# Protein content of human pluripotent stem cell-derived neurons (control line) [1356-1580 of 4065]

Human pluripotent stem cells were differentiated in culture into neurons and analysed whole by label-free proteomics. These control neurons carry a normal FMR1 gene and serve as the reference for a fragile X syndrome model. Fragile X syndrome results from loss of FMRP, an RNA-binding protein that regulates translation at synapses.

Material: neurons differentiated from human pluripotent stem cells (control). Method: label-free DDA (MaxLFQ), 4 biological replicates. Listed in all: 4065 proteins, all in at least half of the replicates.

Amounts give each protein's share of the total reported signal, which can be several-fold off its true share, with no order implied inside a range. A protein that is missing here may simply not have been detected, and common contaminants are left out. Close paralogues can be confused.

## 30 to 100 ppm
Alpha-aminoadipic semialdehyde synthase, mitochondrial (AASS) [Q9UDR5]; Abl interactor 2 (ABI2) [Q9NYB9]; Medium-chain specific acyl-CoA dehydrogenase, mitochondrial (ACADM) [P11310]; Short/branched chain specific acyl-CoA dehydrogenase, mitochondrial (ACADSB) [P45954]; Cytoplasmic aconitate hydratase (ACO1) [P21399]; Medium-chain acyl-CoA ligase ACSF2, mitochondrial (ACSF2) [Q96CM8]; Actin-like protein 6B (ACTL6B) [O94805]; Adenylosuccinate synthetase isozyme 2 (ADSS2) [P30520]; Alkyldihydroxyacetonephosphate synthase, peroxisomal (AGPS) [O00116]; 4-trimethylaminobutyraldehyde dehydrogenase (ALDH9A1) [P49189]; Fructose-bisphosphate aldolase C (ALDOC) [P09972]; Amphiphysin (AMPH) [P49418]; Acylamino-acid-releasing enzyme (APEH) [P13798]; RNA helicase aquarius (AQR) [O60306]; Rho guanine nucleotide exchange factor 7 (ARHGEF7) [Q14155]; Actin-related protein 2/3 complex subunit 5 (ARPC5) [O15511]; Probable bifunctional dTTP/UTP pyrophosphatase/methyltransferase protein (ASMTL) [O95671]; Asparagine synthetase [glutamine-hydrolyzing] (ASNS) [P08243]; V-type proton ATPase 116 kDa subunit a 1 (ATP6V0A1) [Q93050]; Pre-mRNA-splicing factor SPF27 (BCAS2) [O75934]; Biliverdin reductase A (BLVRA) [P53004]; Calmodulin-regulated spectrin-associated protein 1 (CAMSAP1) [Q5T5Y3]; Calpain-2 catalytic subunit (CAPN2) [P17655]; Histone-arginine methyltransferase CARM1 (CARM1) [Q86X55].
Cystathionine beta-synthase (CBS) [P35520]; CD276 antigen (CD276) [Q5ZPR3]; Cyclin-dependent kinase 1 (CDK1) [P06493]; Cyclin-dependent kinase 5 (CDK5) [Q00535]; MICOS complex subunit MIC19 (CHCHD3) [Q9NX63]; Charged multivesicular body protein 1b (CHMP1B) [Q7LBR1]; Methylosome subunit pICln (CLNS1A) [P54105]; CCHC-type zinc finger nucleic acid binding protein (CNBP) [P62633]; Calponin-2 (CNN2) [Q99439]; Coatomer subunit gamma-1 (COPG1) [Q9Y678]; Carboxypeptidase E (CPE) [P16870]; Cellular retinoic acid-binding protein 2 (CRABP2) [P29373]; C-terminal-binding protein 2 (CTBP2) [P56545]; Transcriptional repressor CTCF (CTCF) [P49711]; Beta-catenin-like protein 1 (CTNNBL1) [Q8WYA6]; CTP synthase 2 (CTPS2) [Q9NRF8]; Cullin-1 (CUL1) [Q13616]; Cytochrome b5 (CYB5A) [P00167]; CXXC motif containing zinc binding protein (CZIB) [Q9NWV4]; Dachshund homolog 1 (DACH1) [Q9UI36]; Serine/threonine-protein kinase DCLK2 (DCLK2) [Q8N568]; dCTP pyrophosphatase 1 (DCTPP1) [Q9H773]; D-dopachrome decarboxylase (DDT/DDTL) [P30046]; DNA fragmentation factor subunit alpha (DFFA) [O00273].
Diablo IAP-binding mitochondrial protein (DIABLO) [Q9NR28]; DIS3-like exonuclease 2 (DIS3L2) [Q8IYB7]; Disks large homolog 3 (DLG3) [Q92796]; DnaJ homolog subfamily B member 1 (DNAJB1) [P25685]; DNA (cytosine-5)-methyltransferase 3A (DNMT3A) [Q9Y6K1]; Transcription factor COE3 (EBF3) [Q9H4W6]; Delta(3,5)-Delta(2,4)-dienoyl-CoA isomerase, mitochondrial (ECH1) [Q13011]; Enoyl-CoA delta isomerase 1, mitochondrial (ECI1) [P42126]; Proteasome adapter and scaffold protein ECM29 (ECPAS) [Q5VYK3]; Early endosome antigen 1 (EEA1) [Q15075]; Eukaryotic translation initiation factor 3 subunit H (EIF3H) [O15372]; Elongin-B (ELOB) [Q15370]; EPM2A-interacting protein 1 (EPM2AIP1) [Q7L775]; Epidermal growth factor receptor substrate 15-like 1 (EPS15L1) [Q9UBC2]; ELKS/Rab6-interacting/CAST family member 1 (ERC1) [Q8IUD2]; Eukaryotic peptide chain release factor subunit 1 (ETF1) [P62495]; Exocyst complex component 4 (EXOC4) [Q96A65]; Oxaloacetate tautomerase FAHD1, mitochondrial (FAHD1) [Q6P587]; Fragile X messenger ribonucleoprotein 1 (FMR1) [Q06787]; Fibronectin type III and SPRY domain-containing protein 1 (FSD1) [Q9BTV5]; FSD1-like protein (FSD1L) [Q9BXM9]; Gamma-aminobutyric acid receptor-associated protein-like 2 (GABARAPL2) [P60520]; Guanine nucleotide-binding protein G(i) subunit alpha-3 (GNAI3) [P08754]; G-protein-signaling modulator 1 (GPSM1) [Q86YR5].
Glutathione peroxidase 1 (GPX1) [P07203]; GRIP1-associated protein 1 (GRIPAP1) [Q4V328]; G-rich sequence factor 1 (GRSF1) [Q12849]; Probable E3 ubiquitin-protein ligase HECTD4 (HECTD4) [Q9Y4D8]; Adenosine 5'-monophosphoramidase HINT2 (HINT2) [Q9BX68]; Signal peptide peptidase (HM13) [Q8TCT9]; Non-histone chromosomal protein HMG-14 (HMGN1) [P05114]; Heme oxygenase 2 (HMOX2) [P30519]; Inactive hydroxysteroid dehydrogenase-like protein 1 (HSDL1) [Q3SXM5]; 17S U2 SnRNP complex component HTATSF1 (HTATSF1) [O43719]; Isocitrate dehydrogenase [NAD] subunit alpha, mitochondrial (IDH3A) [P50213]; Immunoglobulin superfamily member 3 (IGSF3) [O75054]; Integrin-linked kinase-associated serine/threonine phosphatase 2C (ILKAP) [Q9H0C8]; Probable E3 ubiquitin-protein ligase IRF2BPL (IRF2BPL) [Q9H1B7]; IST1 homolog (IST1) [P53990]; Inosine triphosphate pyrophosphatase (ITPA) [Q9BY32]; Junction plakoglobin (JUP) [P14923]; Lysine-specific demethylase 3B (KDM3B) [Q7LBC6]; Kinesin-like protein KIF1A (KIF1A) [Q12756]; Kinesin-like protein KIF3A (KIF3A) [Q9Y496]; Importin subunit alpha-4 (KPNA3) [O00505]; Lysosome-associated membrane glycoprotein 2 (LAMP2) [P13473]; Leucine-rich repeat-containing protein 4B (LRRC4B) [Q9NT99]; Protein LSM14 homolog A (LSM14A) [Q8ND56].
Dual specificity mitogen-activated protein kinase kinase 6 (MAP2K6) [P52564]; Mitogen-activated protein kinase kinase kinase kinase 4 (MAP4K4) [O95819]; Mediator of DNA damage checkpoint protein 1 (MDC1) [Q14676]; RNA-binding protein MEX3A (MEX3A) [A1L020]; Malectin (MLEC) [Q14165]; DNA mismatch repair protein Msh2 (MSH2) [P43246]; Metastasis-associated protein MTA1 (MTA1) [Q13330]; Exosome RNA helicase MTR4 (MTREX) [P42285]; MYG1 exonuclease (MYG1) [Q9HB07]; N-alpha-acetyltransferase 10 (NAA10) [P41227]; N-alpha-acetyltransferase 15, NatA auxiliary subunit (NAA15) [Q9BXJ9]; NEDD8-activating enzyme E1 regulatory subunit (NAE1) [Q13564]; N-acetylneuraminate-9-phosphate synthase (NANS) [Q9NR45]; Neurobeachin (NBEA) [Q8NFP9]; Protein NDRG3 (NDRG3) [Q9UGV2]; Cytochrome c oxidase subunit NDUFA4 (NDUFA4) [O00483]; Acyl carrier protein, mitochondrial (NDUFAB1) [O14561]; NADH dehydrogenase [ubiquinone] iron-sulfur protein 2, mitochondrial (NDUFS2) [O75306]; Neurolysin, mitochondrial (NLN) [Q9BYT8]; Nucleolar and coiled-body phosphoprotein 1 (NOLC1) [Q14978]; Nuclear receptor-binding protein (NRBP1) [Q9UHY1]; Neuronal cell adhesion molecule (NRCAM) [Q92823]; Nucleobindin-2 (NUCB2) [P80303]; Nuclear pore complex protein Nup153 (NUP153) [P49790].
Nuclear pore complex protein Nup205 (NUP205) [Q92621]; Nuclear pore glycoprotein p62 (NUP62) [P37198]; Nuclear pore complex protein Nup98-Nup96 (NUP98) [P52948]; Nucleoredoxin (NXN) [Q6DKJ4]; OCIA domain-containing protein 1 (OCIAD1) [Q9NX40]; Prolyl 4-hydroxylase subunit alpha-1 (P4HA1) [P13674]; Serine/threonine-protein kinase PAK 1 (PAK1) [Q13153]; Protein polybromo-1 (PBRM1) [Q86U86]; Propionyl-CoA carboxylase beta chain, mitochondrial (PCCB) [P05166]; Proline-, glutamic acid- and leucine-rich protein 1 (PELP1) [Q8IZL8]; Phosphoacetylglucosamine mutase (PGM3) [O95394]; Membrane-associated progesterone receptor component 2 (PGRMC2) [O15173]; PHD finger-like domain-containing protein 5A (PHF5A) [Q7RTV0]; Phosphatidylinositol transfer protein beta isoform (PITPNB) [P48739]; cAMP-dependent protein kinase inhibitor alpha (PKIA) [P61925]; Mitochondrial-processing peptidase subunit beta (PMPCB) [O75439]; Polymerase delta-interacting protein 3 (POLDIP3) [Q9BY77]; Inorganic pyrophosphatase 2, mitochondrial (PPA2) [Q9H2U2]; Protein phosphatase methylesterase 1 (PPME1) [Q9Y570]; Protein phosphatase 1 regulatory subunit 12A (PPP1R12A) [O14974]; Protein phosphatase 1 regulatory subunit 7 (PPP1R7) [Q15435]; Palmitoyl-protein thioesterase 1 (PPT1) [P50897]; cAMP-dependent protein kinase type II-beta regulatory subunit (PRKAR2B) [P31323]; Proline-rich transmembrane protein 2 (PRRT2) [Q7Z6L0].
Peroxiredoxin-like 2A (PRXL2A) [Q9BRX8]; Prosaposin (PSAP) [P07602]; 26S proteasome non-ATPase regulatory subunit 10 (PSMD10) [O75832]; Proteasome activator complex subunit 2 (PSME2) [Q9UL46]; Focal adhesion kinase 1 (PTK2) [Q05397]; Tyrosine-protein phosphatase non-receptor type 12 (PTPN12) [Q05209]; Dihydropteridine reductase (QDPR) [P09417]; Nicotinate-nucleotide pyrophosphorylase [carboxylating] (QPRT) [Q15274]; Ras-related protein Rab-21 (RAB21) [Q9UL25]; Rab3 GTPase-activating protein non-catalytic subunit (RAB3GAP2) [Q9H2M9]; Ras-related protein Rab-8A (RAB8A) [P61006]; mRNA export factor RAE1 (RAE1) [P78406]; mRNA cap guanine-N(7) methyltransferase (RNMT) [O43148]; Aminopeptidase B (RNPEP) [Q9H4A4]; Rho-associated protein kinase 2 (ROCK2) [O75116]; Replication protein A 32 kDa subunit (RPA2) [P15927]; Replication protein A 14 kDa subunit (RPA3) [P35244]; Large ribosomal subunit protein eL36 (RPL36) [Q9Y3U8]; Ribosomal protein eL42-like (RPL36AL) [Q969Q0]; Small ribosomal subunit protein uS14 (RPS29) [P62273]; Ribonucleoside-diphosphate reductase large subunit (RRM1) [P23921]; Myotubularin-related protein 5 (SBF1) [O95248]; Saccharopine dehydrogenase-like oxidoreductase (SCCPDH) [Q8NBX0]; Sec1 family domain-containing protein 1 (SCFD1) [Q8WVM8].
Protein transport protein Sec24B (SEC24B) [O95487]; Splicing factor 3B subunit 4 (SF3B4) [Q15427]; Sideroflexin-3 (SFXN3) [Q9BWM7]; Endophilin-A2 (SH3GL1) [Q99961]; Superkiller complex protein 8 (SKIC8) [Q9GZS3]; Electrogenic aspartate/glutamate antiporter SLC25A13, mitochondrial (SLC25A13) [Q9UJS0]; ADP/ATP translocase 1 (SLC25A4) [P12235]; Solute carrier family 2, facilitated glucose transporter member 1 (SLC2A1) [P11166]; Electroneutral sodium bicarbonate exchanger 1 (SLC4A8) [Q2Y0W8]; Synaptosomal-associated protein 25 (SNAP25) [P60880]; U2 small nuclear ribonucleoprotein B'' (SNRPB2) [P08579]; Small nuclear ribonucleoprotein G (SNRPG/SNRPGP15) [P62308]; SNW domain-containing protein 1 (SNW1) [Q13573]; Sorting nexin-2 (SNX2) [O60749]; Proto-oncogene tyrosine-protein kinase Src (SRC) [P12931]; Serine/arginine-rich splicing factor 11 (SRSF11) [Q05519]; Serine/arginine-rich splicing factor 5 (SRSF5) [Q13243]; Serine/arginine-rich splicing factor 6 (SRSF6) [Q13247]; Double-stranded RNA-binding protein Staufen homolog 1 (STAU1) [O95793]; E3 ubiquitin-protein ligase CHIP (STUB1) [Q9UNE7]; Syntaxin-1B (STX1B) [P61266]; Activated RNA polymerase II transcriptional coactivator p15 (SUB1) [P53999]; Small ubiquitin-related modifier 1 (SUMO1) [P63165]; Transcription elongation factor SPT5 (SUPT5H) [O00267].
Transcription elongation factor SPT6 (SUPT6H) [Q7KZ85]; Synaptic vesicle glycoprotein 2A (SV2A) [Q7L0J3]; Symplekin (SYMPK) [Q92797]; Transforming acidic coiled-coil-containing protein 2 (TACC2) [O95359]; TRPM8 channel-associated factor 1 (TCAF1) [Q9Y4C2]; Transcription elongation factor A protein 1 (TCEA1) [P23193]; Thimet oligopeptidase (THOP1) [P52888]; Nucleolysin TIAR (TIAL1) [Q01085]; Transmembrane 9 superfamily member 3 (TM9SF3) [Q9HD45]; Transmembrane 9 superfamily member 4 (TM9SF4) [Q92544]; Translation machinery-associated protein 7B (TMA7B/TMA7) [A0A024R1R8]; Transmembrane emp24 domain-containing protein 7 (TMED7) [Q9Y3B3]; Mechanosensitive cation channel TMEM63A (TMEM63A) [O94886]; Thioredoxin-related transmembrane protein 1 (TMX1) [Q9H3N1]; Transportin-2 (TNPO2) [O14787]; tRNA methyltransferase 10 homolog C (TRMT10C) [Q7L0Y3]; Multifunctional methyltransferase subunit TRM112-like protein (TRMT112) [Q9UI30]; Thioredoxin domain-containing protein 5 (TXNDC5) [Q8NBS9]; NEDD8-activating enzyme E1 catalytic subunit (UBA3) [Q8TBC4]; Ubiquitin-conjugating enzyme E2 D2 (UBE2D2/UBE2D3) [P62837]; Ubiquitin-protein ligase E3A (UBE3A) [Q05086]; Ubiquilin-1 (UBQLN1) [Q9UMX0]; Ubiquitin-fold modifier 1 (UFM1) [P61960]; Cytochrome b-c1 complex subunit 8 (UQCRQ) [O14949].
Uroporphyrinogen decarboxylase (UROD) [P06132]; Ubiquitin carboxyl-terminal hydrolase 10 (USP10) [Q14694]; Ubiquitin carboxyl-terminal hydrolase 47 (USP47) [Q96K76]; Protein VAC14 homolog (VAC14) [Q08AM6]; Synaptic vesicle membrane protein VAT-1 homolog-like (VAT1L) [Q9HCJ6]; WD repeat-containing protein 18 (WDR18) [Q9BV38]; WD repeat-containing protein 82 (WDR82) [Q6UXN9]; YTH domain-containing family protein 2 (YTHDF2) [Q9Y5A9]; DBIRD complex subunit ZNF326 (ZNF326) [Q5BKZ1].